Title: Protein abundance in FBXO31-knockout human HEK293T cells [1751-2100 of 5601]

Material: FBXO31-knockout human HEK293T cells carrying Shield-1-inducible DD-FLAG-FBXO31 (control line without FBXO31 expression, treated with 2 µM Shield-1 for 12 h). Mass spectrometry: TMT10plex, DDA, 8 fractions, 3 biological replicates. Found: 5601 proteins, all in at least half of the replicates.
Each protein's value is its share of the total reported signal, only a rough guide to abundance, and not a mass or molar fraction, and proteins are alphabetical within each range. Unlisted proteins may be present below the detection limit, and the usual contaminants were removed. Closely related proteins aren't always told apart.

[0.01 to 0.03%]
AARSD1 [Q9BTE6]; ABCB10 [Q9NRK6]; ABCF3 [Q9NUQ8]; ACOT1 [Q86TX2]; ACOX1 [Q15067]; ACSL1 [P33121]; ADD3 [Q9UEY8]; ADK [P55263]; ALDH1A2 [O94788].
ALDH6A1 [Q02252]; ALDOC [P09972]; ANAPC7 [Q9UJX3]; ANP32E [Q9BTT0]; ANXA3 [P12429]; ARF4 [P18085]; ARFGAP1 [Q8N6T3]; ARFGAP2 [Q8N6H7]; ARHGEF1 [Q92888].
ARHGEF7 [Q14155]; ARIH1 [Q9Y4X5]; ATAD2 [Q6PL18]; ATAD3B [Q5T9A4]; ATP13A1 [Q9HD20]; ATP1B1 [P05026]; ATP5MG [O75964]; ATP6V1H [Q9UI12]; AUP1 [Q9Y679].
BAG5 [Q9UL15]; BASP1 [P80723]; BCOR [Q6W2J9]; BOD1L1 [Q8NFC6]; BPNT1 [O95861]; BRIX1 [Q8TDN6]; BTF3L4 [Q96K17]; C11orf98 [E9PRG8]; C9orf78 [Q9NZ63].
CARM1 [Q86X55]; CARS2 [Q9HA77]; CASK [O14936]; CCDC12 [Q8WUD4]; CCDC22 [O60826]; CCDC25 [Q86WR0]; CCDC93 [Q567U6]; CDC40 [O60508]; CDC42BPA [Q5VT25].
CENPV [Q7Z7K6]; CEP131 [Q9UPN4]; CERT1 [Q9Y5P4]; CHML [P26374]; CHMP1A [Q9HD42]; CHMP1B [Q7LBR1]; CHMP4B [Q9H444]; CHTOP [Q9Y3Y2]; CKMT1A [P12532].
CLPTM1 [O96005]; CLPTM1L [Q96KA5]; CLSPN [Q9HAW4]; CLTB [P09497]; CMPK1 [P30085]; COG5 [Q9UP83]; COPS8 [Q99627]; COPZ1 [P61923]; CORO1B [Q9BR76].
COX5A [P20674]; COX5B [P10606]; COX6C [P09669]; CSNK2A1 [P68400]; CSNK2A2 [P19784]; CSNK2B [P67870]; CSRP2 [Q16527]; CSTF1 [Q05048]; CSTF2 [P33240].
CUL4A [Q13619]; CWC22 [Q9HCG8]; CWF19L1 [Q69YN2]; CYFIP1 [Q7L576]; DARS2 [Q6PI48]; DDX52 [Q9Y2R4]; DHX40 [Q8IX18]; DIAPH3 [Q9NSV4]; DIP2B [Q9P265].
DLG1 [Q12959]; DNAJC21 [Q5F1R6]; DPP9 [Q86TI2]; DPYSL3 [Q14195]; DUS3L [Q96G46]; DUT [P33316]; DYNC1LI2 [O43237]; ECE1 [P42892]; EGLN1 [Q9GZT9].
EHD1 [Q9H4M9]; EIF1 [P41567]; EIF2B2 [P49770]; EIF2B5 [Q13144]; ELP3 [Q9H9T3]; EPN1 [Q9Y6I3]; ERCC6L [Q2NKX8]; ERGIC3 [Q9Y282]; ERLIN1 [O75477].
ESPL1 [Q14674]; ESYT2 [A0FGR8]; EXOC1 [Q9NV70]; EXOC4 [Q96A65]; EXOC5 [O00471]; EXOSC6 [Q5RKV6]; FAF2 [Q96CS3]; FAM98A [Q8NCA5]; FAM98B [Q52LJ0].
FHL1 [Q13642]; FKBP8 [Q14318]; FMR1 [Q06787]; FOXK1 [P85037]; GABPA [Q06546]; GAK [O14976]; GALK1 [P51570]; GATAD2B [Q8WXI9]; GGPS1 [O95749].
GLA [P06280]; GLG1 [Q92896]; GLS [O94925]; GMDS [O60547]; GNB4 [Q9HAV0]; GNL1 [P36915]; GOLGA4 [Q13439]; GOLPH3 [Q9H4A6]; GPD1L [Q8N335].
GPHN [Q9NQX3]; GPKOW [Q92917]; GRWD1 [Q9BQ67]; GSK3A [P49840]; GTF2B [Q00403]; HAUS4 [Q9H6D7]; HEATR3 [Q7Z4Q2]; HEBP2 [Q9Y5Z4]; HERC5 [Q9UII4].
HEXB [P07686]; HINT1 [P49773]; HIP1R [O75146]; HMGA2 [P52926]; HMGN3 [Q15651]; HNRNPLL [Q8WVV9]; HSPBP1 [Q9NZL4]; IDH2 [P48735]; IDI1 [Q13907].
IKBIP [Q70UQ0]; IMPA1 [P29218]; IMPDH1 [P20839]; INTS7 [Q9NVH2]; ISCU [Q9H1K1]; KBTBD6 [Q86V97]; KIF14 [Q15058]; LARS2 [Q15031]; LAS1L [Q9Y4W2].
LEMD3 [Q9Y2U8]; LGALS3BP [Q08380]; LLGL1 [Q15334]; LRRC41 [Q15345]; LSM14A [Q8ND56]; LSM2 [Q9Y333]; LSS [P48449]; LTV1 [Q96GA3]; LUC7L [Q9NQ29].
MAD2L1 [Q13257]; MAP2K1 [Q02750]; MARCKS [P29966]; MCCC2 [Q9HCC0]; MCTS1 [Q9ULC4]; MKLN1 [Q9UL63]; MMUT [P22033]; MORC2 [Q9Y6X9]; MPI [P34949].
MPRIP [Q6WCQ1]; MRI1 [Q9BV20]; MRPL15 [Q9P015]; MRPS2 [Q9Y399]; MRPS23 [Q9Y3D9]; MRPS26 [Q9BYN8]; MRPS35 [P82673]; MRPS7 [Q9Y2R9]; MTCH1 [Q9NZJ7].
MTMR1 [Q13613]; MTR [Q99707]; MYO1C [O00159]; NAA35 [Q5VZE5]; NADK2 [Q4G0N4]; NAE1 [Q13564]; NAP1L4 [Q99733]; NAPG [Q99747]; NCAM1 [P13591].
NCBP2 [P52298]; NCDN [Q9UBB6]; NCOR1 [O75376]; NDUFS2 [O75306]; NDUFS3 [O75489]; NEDD8 [Q15843]; NELFE [P18615]; NHLRC2 [Q8NBF2]; NOL10 [Q9BSC4].
NOL8 [Q76FK4]; NOP53 [Q9NZM5]; NUCB2 [P80303]; NUDCD1 [Q96RS6]; NUSAP1 [Q9BXS6]; OCLN [Q16625]; OGFR [Q9NZT2]; OSBP [P22059]; OTULIN [Q96BN8].
PAK4 [O96013]; PBK [Q96KB5]; PCBP1 [Q15365]; PCID2 [Q5JVF3]; PDCD4 [Q53EL6]; PDCL3 [Q9H2J4]; PELO [Q9BRX2]; PHPT1 [Q9NRX4]; PI4K2A [Q9BTU6].
PIBF1 [Q8WXW3]; PIGT [Q969N2]; PLIN3 [O60664]; PLOD3 [O60568]; PML [P29590]; PNO1 [Q9NRX1]; POLR1E [Q9GZS1]; POLR2C [P19387]; POLR2H [P52434].
POLR3B [Q9NW08]; POLR3C [Q9BUI4]; PPME1 [Q9Y570]; PPP1CC [P36873]; PPP1R8 [Q12972]; PPP2R5A [Q15172]; PPP3CA [Q08209]; PPP4R2 [Q9NY27]; PQBP1 [O60828].
PRKACA [P17612]; PRKCA [P17252]; PSMA2 [P25787]; PSMA5 [P28066]; PSMG1 [O95456]; PTGES2 [Q9H7Z7]; PTPA [Q15257]; QNG1 [Q5T6V5]; RAB11FIP1 [Q6WKZ4].
RAB5C [P51148]; RAB6A [P20340]; RABGGTA [Q92696]; RABL6 [Q3YEC7]; RACGAP1 [Q9H0H5]; RAD18 [Q9NS91]; RAD21 [O60216]; RAP1GDS1 [P52306]; RBM42 [Q9BTD8].
REEP5 [Q00765]; RHOC [P08134]; RNH1 [P13489]; RP2 [O75695]; RPF2 [Q9H7B2]; RPRD1A [Q96P16]; RPS28 [P62857]; RTN4 [Q9NQC3]; RUFY1 [Q96T51].
SACM1L [Q9NTJ5]; SASS6 [Q6UVJ0]; SBNO1 [A3KN83]; SCAMP3 [O14828]; SCARB1 [Q8WTV0]; SCML2 [Q9UQR0]; SCYL1 [Q96KG9]; SDAD1 [Q9NVU7]; SDF4 [Q9BRK5].
SEC24A [O95486]; SEC62 [Q99442]; SERPINB1 [P30740]; SETDB1 [Q15047]; SGTA [O43765]; SHMT1 [P34896]; SLIRP [Q9GZT3]; SMAP [O00193]; SMARCA1 [P28370].
SMNDC1 [O75940]; SNRNP40 [Q96DI7]; SNRPB [P14678]; SNRPD3 [P62318]; SNX27 [Q96L92]; SNX3 [O60493]; SORD [Q00796]; SPAG5 [Q96R06]; SPCS2 [Q15005].
SPTLC1 [O15269]; SRI [P30626]; SRSF11 [Q05519]; STAM [Q92783]; STEEP1 [Q9H5V9]; STRN [O43815]; STT3B [Q8TCJ2]; SUCLG2 [Q96I99]; SURF4 [O15260].
SUZ12 [Q15022]; TACC1 [O75410]; TAOK1 [Q7L7X3]; TBC1D4 [O60343]; TBL1XR1 [Q9BZK7]; TECR [Q9NZ01]; THOC3 [Q96J01]; THOC7 [Q6I9Y2]; THUMPD3 [Q9BV44].
TIMELESS [Q9UNS1]; TIMM23 [O14925]; TK1 [P04183]; TLE3 [Q04726]; TMEM109 [Q9BVC6]; TMX3 [Q96JJ7]; TP53RK [Q96S44]; TRIP13 [Q15645]; TRUB1 [Q8WWH5].
TSG101 [Q99816]; TTC19 [Q6DKK2]; TTC27 [Q6P3X3]; TUBGCP3 [Q96CW5]; TWF2 [Q6IBS0]; UBA3 [Q8TBC4]; UBE2C [O00762]; UBE2I [P63279]; UBE3A [Q05086].
UBXN1 [Q04323]; UBXN7 [O94888]; UCK2 [Q9BZX2]; UPF3B [Q9BZI7]; UQCRFS1 [P47985]; UQCRQ [O14949]; USP8 [P40818]; UTP15 [Q8TED0]; UTP25 [Q68CQ4].
VPS36 [Q86VN1]; VPS4A [Q9UN37]; VPS53 [Q5VIR6]; WASHC2A [Q641Q2]; WBP2 [Q969T9]; WDR11 [Q9BZH6]; WDR33 [Q9C0J8]; WDR43 [Q15061]; WDR75 [Q8IWA0].
WIZ [O95785]; WRNIP1 [Q96S55]; YBX3 [P16989]; YKT6 [O15498]; YTHDF3 [Q7Z739]; ZC3H13 [Q5T200]; ZNF207 [O43670]; ZRANB2 [O95218].